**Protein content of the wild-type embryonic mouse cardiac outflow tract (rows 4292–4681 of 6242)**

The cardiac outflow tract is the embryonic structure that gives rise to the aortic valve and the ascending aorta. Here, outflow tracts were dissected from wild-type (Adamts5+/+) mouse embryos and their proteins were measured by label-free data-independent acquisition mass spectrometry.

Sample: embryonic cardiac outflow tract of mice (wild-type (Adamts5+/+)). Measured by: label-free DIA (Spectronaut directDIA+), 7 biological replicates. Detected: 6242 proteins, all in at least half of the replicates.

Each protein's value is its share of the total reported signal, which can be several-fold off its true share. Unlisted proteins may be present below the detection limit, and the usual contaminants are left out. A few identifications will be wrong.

Dnajc17 (DnaJ homolog subfamily C member 17): 15 ppm; Lpcat1 (Lysophosphatidylcholine acyltransferase 1): 15 ppm; Cog2 (Conserved oligomeric Golgi complex subunit 2): 15 ppm; Gnpda2 (Glucosamine-6-phosphate deaminase 2): 15 ppm; Podxl (Podocalyxin): 15 ppm; Fth1 (Ferritin heavy chain): 15 ppm; Ncor2 (Nuclear receptor corepressor 2): 15 ppm; Vps33b (Vacuolar protein sorting-associated protein 33B): 15 ppm; Dgcr8 (Microprocessor complex subunit DGCR8): 15 ppm, detected in 4 of 7; Rpe (Ribulose-phosphate 3-epimerase): 15 ppm; Iscu (Iron-sulfur cluster assembly enzyme ISCU): 15 ppm; Qrich1 (Transcriptional regulator QRICH1): 15 ppm; Sulf2 (Extracellular sulfatase Sulf-2): 15 ppm; Pbx2 (Pre-B-cell leukemia transcription factor 2): 15 ppm; Dap (Death-associated protein 1): 15 ppm; Gtf2f2 (General transcription factor IIF subunit 2): 15 ppm; Trappc5 (Trafficking protein particle complex subunit 5): 15 ppm; Q3TQI7 (Splicing factor C9orf78 homolog): 15 ppm.
Zpr1 (Zinc finger protein ZPR1): 15 ppm; Itgal (Integrin alpha-L): 15 ppm; Stard7 (StAR-related lipid transfer protein 7, mitochondrial): 15 ppm; Gabarapl2 (Gamma-aminobutyric acid receptor-associated protein-like 2): 15 ppm; Cnrip1 (CB1 cannabinoid receptor-interacting protein 1): 15 ppm; Itsn2 (Intersectin-2): 15 ppm; Stx5 (Syntaxin-5): 15 ppm; Smug1 (Single-strand selective monofunctional uracil DNA glycosylase): 15 ppm; Znf768 (Zinc finger protein 768): 15 ppm; Serpine2 (Glia-derived nexin): 15 ppm; Dnlz (DNL-type zinc finger protein): 15 ppm; Pnkd (Probable thioesterase PNKD): 15 ppm; Plaat3 (Phospholipase A and acyltransferase 3): 15 ppm; Rab3ip (Rab-3A-interacting protein): 15 ppm; Terf2ip (Telomeric repeat-binding factor 2-interacting protein 1): 15 ppm; Rbm7 (RNA-binding protein 7): 15 ppm; Klhl22 (Kelch-like protein 22): 15 ppm; Lemd3 (Inner nuclear membrane protein Man1): 15 ppm.
Csnk1d (Casein kinase I isoform delta): 15 ppm; Col16a1 (Collagen alpha-1(XVI) chain): 15 ppm; Frmd4a (FERM domain-containing protein 4A): 15 ppm; Utp15 (U3 small nucleolar RNA-associated protein 15 homolog): 15 ppm; Cc2d1a (Coiled-coil and C2 domain-containing protein 1A): 15 ppm; Stx18 (Syntaxin-18): 15 ppm; Vps8 (Vacuolar protein sorting-associated protein 8 homolog): 15 ppm; Ecscr (Endothelial cell-specific chemotaxis regulator): 15 ppm; Npepl1 (Probable aminopeptidase NPEPL1): 15 ppm; Arrb2 (Beta-arrestin-2): 15 ppm; Plk1 (Serine/threonine-protein kinase PLK1): 15 ppm; Gtf2f1 (General transcription factor IIF subunit 1): 15 ppm; Vps51 (Vacuolar protein sorting-associated protein 51 homolog): 15 ppm; Slc30a9 (Proton-coupled zinc antiporter SLC30A9, mitochondrial): 15 ppm; Gins2 (DNA replication complex GINS protein PSF2): 15 ppm; Arln (Sarcoplasmic/endoplasmic reticulum calcium ATPase regulator ARLN): 15 ppm; Atf2 (Cyclic AMP-dependent transcription factor ATF-2): 15 ppm; Chchd1 (Small ribosomal subunit protein mS37): 15 ppm.
Nubpl (Iron-sulfur cluster transfer protein NUBPL): 15 ppm; Fkbp11 (Peptidyl-prolyl cis-trans isomerase FKBP11): 15 ppm; Ccdc50 (Coiled-coil domain-containing protein 50): 14 ppm; Usp11 (Ubiquitin carboxyl-terminal hydrolase 11): 14 ppm; Pex5 (Peroxisomal targeting signal 1 receptor): 14 ppm; Letmd1 (LETM1 domain-containing protein 1): 14 ppm; Polr2j (DNA-directed RNA polymerase II subunit RPB11): 14 ppm; Fam76a (Protein FAM76A): 14 ppm; Mgat2 (Alpha-1,6-mannosyl-glycoprotein 2-beta-N-acetylglucosaminyltransferase): 14 ppm; Washc5 (WASH complex subunit 5): 14 ppm; Nbn (Nibrin): 14 ppm; Bcar1 (Breast cancer anti-estrogen resistance protein 1): 14 ppm; Tusc3 (Dolichyl-diphosphooligosaccharide--protein glycosyltransferase subunit TUSC3): 14 ppm; Itfg2 (KICSTOR complex protein ITFG2): 14 ppm; Washc2 (WASH complex subunit 2): 14 ppm; Gipc1 (PDZ domain-containing protein GIPC1): 14 ppm; Art4 (Ecto-ADP-ribosyltransferase 4): 14 ppm; Sde2 (Splicing regulator SDE2): 14 ppm.
Prkab1 (5'-AMP-activated protein kinase subunit beta-1): 14 ppm; Homer1 (Homer protein homolog 1): 14 ppm; Tmem245 (Transmembrane protein 245): 14 ppm; Stat5b (Signal transducer and activator of transcription 5B): 14 ppm; Sumf1 (Formylglycine-generating enzyme): 14 ppm; Eef1akmt1 (EEF1A lysine methyltransferase 1): 14 ppm; Noc4l (Nucleolar complex protein 4 homolog): 14 ppm; Dact3 (Dapper homolog 3): 14 ppm; Gatb (Glutamyl-tRNA(Gln) amidotransferase subunit B, mitochondrial): 14 ppm; Fam110b (Protein FAM110B): 14 ppm; Tbc1d8 (TBC1 domain family member 8): 14 ppm; Lactb (Serine beta-lactamase-like protein LACTB, mitochondrial): 14 ppm; Numbl (Numb-like protein): 14 ppm; Rdh13 (Retinol dehydrogenase 13): 14 ppm; Ext2 (Exostosin-2): 14 ppm; Chd2 (Chromodomain-helicase-DNA-binding protein 2): 14 ppm; Ep400 (E1A-binding protein p400): 14 ppm; Zftraf1 (Zinc finger TRAF-type-containing protein 1): 14 ppm.
Sipa1l2 (Signal-induced proliferation-associated 1-like protein 2): 14 ppm; Orc3 (Origin recognition complex subunit 3): 14 ppm; Trim3 (Tripartite motif-containing protein 3): 14 ppm; Rwdd1 (RWD domain-containing protein 1): 14 ppm; Rabggta (Geranylgeranyl transferase type-2 subunit alpha): 14 ppm; Glmn (Glomulin): 14 ppm; Habp4 (Intracellular hyaluronan-binding protein 4): 14 ppm; Pdzd8 (PDZ domain-containing protein 8): 14 ppm; Ptp4a2 (Protein tyrosine phosphatase type IVA 2): 14 ppm; Arfgef1 (Brefeldin A-inhibited guanine nucleotide-exchange protein 1): 14 ppm; Atp6ap2 (Renin receptor): 14 ppm; Fcf1 (rRNA-processing protein FCF1 homolog): 14 ppm; Tapt1 (Transmembrane anterior posterior transformation protein 1): 14 ppm; Btbd1 (BTB/POZ domain-containing protein 1): 14 ppm; Gpat3 (Glycerol-3-phosphate acyltransferase 3): 14 ppm; Nynrin (Protein NYNRIN): 14 ppm; Ubap1 (Ubiquitin-associated protein 1): 14 ppm; Mrpl42 (Large ribosomal subunit protein mL42): 14 ppm.
Ifitm3 (Interferon-induced transmembrane protein 3): 14 ppm; Dnajc5 (DnaJ homolog subfamily C member 5): 14 ppm; Lrch3 (DISP complex protein LRCH3): 14 ppm; Diablo (Diablo IAP-binding mitochondrial protein): 14 ppm; Atp7a (Copper-transporting ATPase 1): 14 ppm; Ednra (Endothelin-1 receptor): 14 ppm; Znf865 (Zinc finger protein 865): 14 ppm, detected in 6 of 7; Atg5 (Autophagy protein 5): 14 ppm; Ncoa2 (Nuclear receptor coactivator 2): 14 ppm; Mmrn2 (Multimerin-2): 14 ppm; Sdf2 (Stromal cell-derived factor 2): 14 ppm; Tspan9 (Tetraspanin-9): 14 ppm; Sgcb (Beta-sarcoglycan): 14 ppm; Rapgef2 (Rap guanine nucleotide exchange factor 2): 14 ppm; Rnf181 (E3 ubiquitin-protein ligase RNF181): 14 ppm; Ibtk (Inhibitor of Bruton tyrosine kinase): 14 ppm; Ephx1 (Epoxide hydrolase 1): 14 ppm; Tbpl1 (TATA box-binding protein-like 1): 14 ppm.
Unc45a (Protein unc-45 homolog A): 14 ppm; Mrps14 (Small ribosomal subunit protein uS14m): 14 ppm; Slit3 (Slit homolog 3 protein): 14 ppm; Coa6 (Cytochrome c oxidase assembly factor 6 homolog): 14 ppm; Trmt1l (tRNA (guanine(27)-N(2))-dimethyltransferase): 14 ppm; Pisd (Phosphatidylserine decarboxylase proenzyme, mitochondrial): 14 ppm; Cops7b (COP9 signalosome complex subunit 7b): 14 ppm; Kat7 (Histone acetyltransferase KAT7): 14 ppm; Mlst8 (Target of rapamycin complex subunit LST8): 14 ppm; Exoc3 (Exocyst complex component 3): 14 ppm; Dnph1 (5-hydroxymethyl-dUMP N-hydrolase): 14 ppm; Xrcc1 (DNA repair protein XRCC1): 14 ppm; Arap1 (Arf-GAP with Rho-GAP domain, ANK repeat and PH domain-containing protein 1): 14 ppm; Cers2 (Ceramide synthase 2): 14 ppm; Ptcd1 (Pentatricopeptide repeat-containing protein 1, mitochondrial): 14 ppm; Mcl1 (Induced myeloid leukemia cell differentiation protein Mcl-1 homolog): 14 ppm; Slc1a5 (Neutral amino acid transporter B(0)): 14 ppm; Ubr2 (E3 ubiquitin-protein ligase UBR2): 14 ppm.
Nf1 (Neurofibromin): 14 ppm; Zmat2 (Zinc finger matrin-type protein 2): 14 ppm; Serpind1 (Heparin cofactor 2): 14 ppm; Exosc3 (Exosome complex component RRP40): 14 ppm; Tbl1xr1 (F-box-like/WD repeat-containing protein TBL1XR1): 14 ppm; Dpysl5 (Dihydropyrimidinase-related protein 5): 14 ppm; Slc25a51 (Mitochondrial nicotinamide adenine dinucleotide transporter SLC25A51): 14 ppm; Sdad1 (Protein SDA1 homolog): 14 ppm; Golga7 (Golgin subfamily A member 7): 14 ppm; Itgb3 (Integrin beta-3): 14 ppm; Fgl2 (Fibroleukin): 14 ppm; Zdhhc3 (Palmitoyltransferase ZDHHC3): 14 ppm, detected in 5 of 7; Commd10 (COMM domain-containing protein 10): 14 ppm; Ptprg (Receptor-type tyrosine-protein phosphatase gamma): 14 ppm; Brd8 (Bromodomain-containing protein 8): 14 ppm; Phlda3 (Pleckstrin homology-like domain family A member 3): 14 ppm; Arl8a (ADP-ribosylation factor-like protein 8A): 14 ppm; Tax1bp1 (Tax1-binding protein 1 homolog): 14 ppm.
Osbpl11 (Oxysterol-binding protein-related protein 11): 14 ppm; Fbxl20 (F-box/LRR-repeat protein 20): 14 ppm; Ddrgk1 (DDRGK domain-containing protein 1): 14 ppm; Vrk3 (Serine/threonine-protein kinase VRK3): 14 ppm; Dmac2l (ATP synthase subunit s, mitochondrial): 14 ppm; Ipo8 (Importin-8): 14 ppm; Ezh2 (Histone-lysine N-methyltransferase EZH2): 14 ppm; Fads2 (Acyl-CoA 6-desaturase): 14 ppm; Unk (RING finger protein unkempt homolog): 14 ppm; Ttc38 (Tetratricopeptide repeat protein 38): 14 ppm; Pkia (cAMP-dependent protein kinase inhibitor alpha): 14 ppm; Eipr1 (EARP and GARP complex-interacting protein 1): 14 ppm; S1pr1 (Sphingosine 1-phosphate receptor 1): 14 ppm; Itpkc (Inositol-trisphosphate 3-kinase C): 14 ppm; Mfap4 (Microfibril-associated glycoprotein 4): 14 ppm; Fut11 (GDP-fucose protein O-fucosyltransferase 4): 14 ppm; Rif1 (Telomere-associated protein RIF1): 14 ppm; Sfswap (Splicing factor, suppressor of white-apricot homolog): 14 ppm.
Helz (Probable helicase with zinc finger domain): 14 ppm; Dcun1d2 (DCN1-like protein 2): 13 ppm; Trdn (Triadin): 13 ppm; Ncor1 (Nuclear receptor corepressor 1): 13 ppm; Dkk3 (Dickkopf-related protein 3): 13 ppm; Chmp2a (Charged multivesicular body protein 2a): 13 ppm; Itfg1 (T-cell immunomodulatory protein): 13 ppm; P3h2 (Prolyl 3-hydroxylase 2): 13 ppm; Traf6 (TNF receptor-associated factor 6): 13 ppm; Tk1 (Thymidine kinase, cytosolic): 13 ppm; Cks2 (Cyclin-dependent kinases regulatory subunit 2): 13 ppm; Commd5 (COMM domain-containing protein 5): 13 ppm; Rtn4ip1 (NAD(P)H oxidoreductase RTN4IP1, mitochondrial): 13 ppm; Gpn3 (GPN-loop GTPase 3): 13 ppm, detected in 4 of 7; Mif4gd (MIF4G domain-containing protein): 13 ppm; Gale (UDP-glucose 4-epimerase): 13 ppm; Amotl2 (Angiomotin-like protein 2): 13 ppm; Cetn3 (Centrin-3): 13 ppm.
Ptx3 (Pentraxin-related protein PTX3): 13 ppm; Acbd6 (Acyl-CoA-binding domain-containing protein 6): 13 ppm; Trmt6 (tRNA (adenine(58)-N(1))-methyltransferase non-catalytic subunit TRM6): 13 ppm; Rpp40 (Ribonuclease P protein subunit p40): 13 ppm; Zmym3 (Zinc finger MYM-type protein 3): 13 ppm; Ankrd28 (Serine/threonine-protein phosphatase 6 regulatory ankyrin repeat subunit A): 13 ppm; Parp12 (Protein mono-ADP-ribosyltransferase PARP12): 13 ppm; Gtpbp8 (GTP-binding protein 8): 13 ppm; Mtcl2 (Microtubule cross-linking factor 2): 13 ppm; Zwint (Outer kinetochore KNL1 complex subunit ZWINT): 13 ppm; Eif2d (Eukaryotic translation initiation factor 2D): 13 ppm; Prdm11 (PR domain-containing protein 11): 13 ppm; Faim (Fas apoptotic inhibitory molecule 1): 13 ppm; Lrrfip1 (Leucine-rich repeat flightless-interacting protein 1): 13 ppm; Adarb1 (Double-stranded RNA-specific editase 1): 13 ppm; Ubr5 (E3 ubiquitin-protein ligase UBR5): 13 ppm; Elp6 (Elongator complex protein 6): 13 ppm; Tmem256 (Transmembrane protein 256): 13 ppm.
Carhsp1 (Calcium-regulated heat stable protein 1): 13 ppm; Gins3 (DNA replication complex GINS protein PSF3): 13 ppm; Men1 (Menin): 13 ppm; Mrps11 (Small ribosomal subunit protein uS11m): 13 ppm; Mcur1 (Mitochondrial calcium uniporter regulator 1): 13 ppm; Prim2 (DNA primase large subunit): 13 ppm; Rnf123 (E3 ubiquitin-protein ligase RNF123): 13 ppm; Rngtt (mRNA-capping enzyme): 13 ppm; Tmem168 (Transmembrane protein 168): 13 ppm; Crocc (Rootletin): 13 ppm; Pctp (Phosphatidylcholine transfer protein): 13 ppm; Noa1 (Nitric oxide-associated protein 1): 13 ppm; Taf6 (Transcription initiation factor TFIID subunit 6): 13 ppm; Hsd17b7 (3-keto-steroid reductase/17-beta-hydroxysteroid dehydrogenase 7): 13 ppm; Ctsc (Dipeptidyl peptidase 1): 13 ppm; Calcrl (Calcitonin gene-related peptide type 1 receptor): 13 ppm; Inip (SOSS complex subunit C): 13 ppm; Ints2 (Integrator complex subunit 2): 13 ppm.
Mpdz (Multiple PDZ domain protein): 13 ppm; Ascc2 (Activating signal cointegrator 1 complex subunit 2): 13 ppm; Nfkbia (NF-kappa-B inhibitor alpha): 13 ppm; Arih2 (E3 ubiquitin-protein ligase ARIH2): 13 ppm; Ark2n (Protein ARK2N): 13 ppm; Slc7a6 (Y+L amino acid transporter 2): 13 ppm; Pdgfra (Platelet-derived growth factor receptor alpha): 13 ppm; Mnat1 (CDK-activating kinase assembly factor MAT1): 13 ppm; Chid1 (Chitinase domain-containing protein 1): 13 ppm; Snx7 (Sorting nexin-7): 13 ppm; Ank1 (Ankyrin-1): 13 ppm; Tsen15 (tRNA-splicing endonuclease subunit Sen15): 13 ppm; Tcaf2 (TRPM8 channel-associated factor 2): 13 ppm; Sidt2 (SID1 transmembrane family member 2): 13 ppm; Klhdc2 (Kelch domain-containing protein 2): 13 ppm; Surf6 (Surfeit locus protein 6): 13 ppm; Dnajc19 (Mitochondrial import inner membrane translocase subunit TIM14): 13 ppm; Riox2 (Ribosomal oxygenase 2): 13 ppm.
Mettl2 (tRNA N(3)-cytidine methyltransferase METTL2): 13 ppm; Slc30a5 (Proton-coupled zinc antiporter SLC30A5): 13 ppm; Qtrt2 (Queuine tRNA-ribosyltransferase accessory subunit 2): 13 ppm; Prkrip1 (PRKR-interacting protein 1): 13 ppm; Phc3 (Polyhomeotic-like protein 3): 13 ppm, detected in 6 of 7; Dohh (Deoxyhypusine hydroxylase): 13 ppm; Rexo2 (Oligoribonuclease, mitochondrial): 13 ppm; Vav3 (Guanine nucleotide exchange factor VAV3): 13 ppm; Eif2b2 (Translation initiation factor eIF2B subunit beta): 13 ppm; Gde1 (Glycerophosphodiester phosphodiesterase 1): 13 ppm; Bod1l (Biorientation of chromosomes in cell division protein 1-like 1): 13 ppm; Rps6ka5 (Ribosomal protein S6 kinase alpha-5): 13 ppm; Aatf (Protein AATF): 13 ppm; Heg1 (Protein HEG homolog 1): 13 ppm; Tmem87a (Transmembrane protein 87A): 13 ppm; Dbr1 (Lariat debranching enzyme): 13 ppm; Q9CWU4 (UPF0690 protein C1orf52 homolog): 13 ppm; L3hypdh (Trans-L-3-hydroxyproline dehydratase): 13 ppm.
Bin2 (Bridging integrator 2): 13 ppm; Bub1b (Mitotic checkpoint serine/threonine-protein kinase BUB1 beta): 13 ppm; Trio (Triple functional domain protein): 13 ppm; Abhd4 ((Lyso)-N-acylphosphatidylethanolamine lipase): 13 ppm; Gorasp1 (Golgi reassembly-stacking protein 1): 13 ppm; Nos1ap (Carboxyl-terminal PDZ ligand of neuronal nitric oxide synthase protein): 13 ppm; Sirt2 (NAD-dependent protein deacetylase sirtuin-2): 13 ppm; Atg4b (Cysteine protease ATG4B): 13 ppm; Trappc9 (Trafficking protein particle complex subunit 9): 13 ppm; Ehbp1 (EH domain-binding protein 1): 13 ppm; Nfya (Nuclear transcription factor Y subunit alpha): 13 ppm; Antxr1 (Anthrax toxin receptor 1): 13 ppm; Prmt6 (Protein arginine N-methyltransferase 6): 13 ppm; Rufy3 (Protein RUFY3): 13 ppm; Trafd1 (TRAF-type zinc finger domain-containing protein 1): 13 ppm; Rmdn3 (Regulator of microtubule dynamics protein 3): 13 ppm; Uqcc3 (Ubiquinol-cytochrome-c reductase complex assembly factor 3): 13 ppm; Sun1 (SUN domain-containing protein 1): 13 ppm.
Tma16 (Translation machinery-associated protein 16): 13 ppm; Tmem30a (Cell cycle control protein 50A): 13 ppm; Mios (GATOR2 complex protein MIOS): 13 ppm; Arb2a (Cotranscriptional regulator ARB2A): 13 ppm; Dlgap5 (Disks large-associated protein 5): 13 ppm; Mink1 (Misshapen-like kinase 1): 13 ppm; Mettl1 (tRNA (guanine-N(7)-)-methyltransferase): 13 ppm; Mrpl16 (Large ribosomal subunit protein uL16m): 13 ppm; Prrx1 (Paired mesoderm homeobox protein 1): 13 ppm; Ttc5 (Tetratricopeptide repeat protein 5): 13 ppm; Tspan31 (Tetraspanin-31): 13 ppm; Pex11b (Peroxisomal membrane protein 11B): 13 ppm; Mospd1 (Motile sperm domain-containing protein 1): 13 ppm; Riox1 (Ribosomal oxygenase 1): 13 ppm; Ube2j1 (Ubiquitin-conjugating enzyme E2 J1): 12 ppm; Tbx18 (T-box transcription factor TBX18): 12 ppm, detected in 6 of 7; Ccn2 (CCN family member 2): 12 ppm; Rbm28 (RNA-binding protein 28): 12 ppm.
Fastkd2 (FAST kinase domain-containing protein 2, mitochondrial): 12 ppm; Focad (Focadhesin): 12 ppm; Fchsd2 (F-BAR and double SH3 domains protein 2): 12 ppm; Vkorc1l1 (Vitamin K epoxide reductase complex subunit 1-like protein 1): 12 ppm; Arl6 (ADP-ribosylation factor-like protein 6): 12 ppm; Vma22 (Vacuolar ATPase assembly protein VMA22): 12 ppm; Cebpz (CCAAT/enhancer-binding protein zeta): 12 ppm; Prpf39 (Pre-mRNA-processing factor 39): 12 ppm; Sp1 (Transcription factor Sp1): 12 ppm; N4bp1 (NEDD4-binding protein 1): 12 ppm; Slc35e1 (Solute carrier family 35 member E1): 12 ppm; Fkbp1b (Peptidyl-prolyl cis-trans isomerase FKBP1B): 12 ppm; Lrch2 (Leucine-rich repeat and calponin homology domain-containing protein 2): 12 ppm; Lactb2 (Endoribonuclease LACTB2): 12 ppm; Ciao3 (Cytosolic iron-sulfur assembly component 3): 12 ppm, detected in 6 of 7; Extl2 (Exostosin-like 2): 12 ppm; Spast (Spastin): 12 ppm; Vamp5 (Vesicle-associated membrane protein 5): 12 ppm.
Nop9 (Nucleolar protein 9): 12 ppm; Mtrf1l (Peptide chain release factor 1-like, mitochondrial): 12 ppm; Mgrn1 (E3 ubiquitin-protein ligase MGRN1): 12 ppm; Cep97 (Centrosomal protein of 97 kDa): 12 ppm; Utp6 (U3 small nucleolar RNA-associated protein 6 homolog): 12 ppm; Maip1 (m-AAA protease-interacting protein 1, mitochondrial): 12 ppm; Phf14 (PHD finger protein 14): 12 ppm; Mrrf (Ribosome-recycling factor, mitochondrial): 12 ppm; Akap8l (A-kinase anchor protein 8-like): 12 ppm; Mtrr (Methionine synthase reductase): 12 ppm; Nup210 (Nuclear pore membrane glycoprotein 210): 12 ppm; Timm17a (Mitochondrial import inner membrane translocase subunit Tim17-A): 12 ppm; Psme4 (Proteasome activator complex subunit 4): 12 ppm; Itga8 (Integrin alpha-8): 12 ppm; Rabggtb (Geranylgeranyl transferase type-2 subunit beta): 12 ppm; Nme3 (Nucleoside diphosphate kinase 3): 12 ppm; Ltn1 (E3 ubiquitin-protein ligase listerin): 12 ppm; Aup1 (Lipid droplet-regulating VLDL assembly factor AUP1): 12 ppm.
Khnyn (Protein KHNYN): 12 ppm; Mettl9 (Protein-L-histidine N-pros-methyltransferase): 12 ppm; Polr3f (DNA-directed RNA polymerase III subunit RPC6): 12 ppm; P4ha3 (Prolyl 4-hydroxylase subunit alpha-3): 12 ppm; Exosc5 (Exosome complex component RRP46): 12 ppm; Spg7 (Mitochondrial inner membrane m-AAA protease component paraplegin): 12 ppm; Pik3r1 (Phosphatidylinositol 3-kinase regulatory subunit alpha): 12 ppm; Tanc2 (Protein TANC2): 12 ppm; Fndc3a (Fibronectin type-III domain-containing protein 3A): 12 ppm; Pole (DNA polymerase epsilon catalytic subunit A): 12 ppm; Igfbp2 (Insulin-like growth factor-binding protein 2): 12 ppm; Htt (Huntingtin): 12 ppm; Smtn (Smoothelin): 12 ppm; Cryzl2 (Quinone oxidoreductase-like protein 2): 12 ppm; Nsmce3 (Non-structural maintenance of chromosomes element 3 homolog): 12 ppm; Caap1 (Caspase activity and apoptosis inhibitor 1): 12 ppm; Ptprf (Receptor-type tyrosine-protein phosphatase F): 12 ppm; Cdc42ep4 (Cdc42 effector protein 4): 12 ppm.
Ccdc91 (Coiled-coil domain-containing protein 91): 12 ppm; Sting1 (Stimulator of interferon genes protein): 12 ppm; Tox4 (TOX high mobility group box family member 4): 12 ppm; Ctif (CBP80/20-dependent translation initiation factor): 12 ppm; Tnrc6b (Trinucleotide repeat-containing gene 6B protein): 12 ppm; Scrn3 (Secernin-3): 12 ppm; Ggcx (Vitamin K-dependent gamma-carboxylase): 12 ppm; Abhd13 (Protein ABHD13): 12 ppm; Mak16 (Protein MAK16 homolog): 12 ppm; Atp11a (Phospholipid-transporting ATPase IH): 12 ppm; Pdpr (Pyruvate dehydrogenase phosphatase regulatory subunit, mitochondrial): 12 ppm; Mrpl57 (Large ribosomal subunit protein mL63): 12 ppm, detected in 6 of 7; Hif1an (Hypoxia-inducible factor 1-alpha inhibitor): 12 ppm; Syk (Tyrosine-protein kinase SYK): 12 ppm; Tmem120a (Transmembrane protein 120A): 12 ppm; Pip4k2b (Phosphatidylinositol 5-phosphate 4-kinase type-2 beta): 12 ppm; Znf830 (Zinc finger protein 830): 12 ppm; Stx16 (Syntaxin-16): 12 ppm.
Mtus1 (Microtubule-associated tumor suppressor 1 homolog): 12 ppm; Nkiras2 (NF-kappa-B inhibitor-interacting Ras-like protein 2): 12 ppm; Rpap3 (RNA polymerase II-associated protein 3): 12 ppm; Brd1 (Bromodomain-containing protein 1): 12 ppm; Rab33b (Ras-related protein Rab-33B): 12 ppm, detected in 6 of 7; Tubb1 (Tubulin beta-1 chain): 12 ppm; Ube2f (NEDD8-conjugating enzyme UBE2F): 12 ppm; Ints8 (Integrator complex subunit 8): 12 ppm; Synm (Synemin): 12 ppm; Exoc2 (Exocyst complex component 2): 12 ppm; Uprt (Uracil phosphoribosyltransferase homolog): 12 ppm; Phldb1 (Pleckstrin homology-like domain family B member 1): 12 ppm.